TGGT1_226020 – transporter, major facilitator family protein, Toxoplasma gondii

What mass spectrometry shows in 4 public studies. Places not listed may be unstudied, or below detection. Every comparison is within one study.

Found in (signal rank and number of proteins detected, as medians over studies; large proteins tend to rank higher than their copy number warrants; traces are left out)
tachyzoites — #2000 of 4800 (2 studies, 1700 to 2300)
cultured cells — #1600 of 2600 (1 study)

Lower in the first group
1% oxygen vs 21% oxygen, in parasites with wild-type TgPRO, in Toxoplasma gondii tachyzoites (RH dKU80 background) complemented with TgPRO, grown in human fibroblasts and isolated: 1.4× (n=3)